**Oryza sativa Peroxidase (prx3) [Q9LI45]**

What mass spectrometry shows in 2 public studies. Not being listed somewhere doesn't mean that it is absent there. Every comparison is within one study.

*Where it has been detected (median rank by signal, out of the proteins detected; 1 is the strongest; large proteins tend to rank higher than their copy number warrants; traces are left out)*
- shoot; #470 of 4300 (1 study)
- shoot (Oryza sativa with Rhizoctonia solani); #530 of 4300 (1 study)
- seedling; #1800 of 4200 (1 study)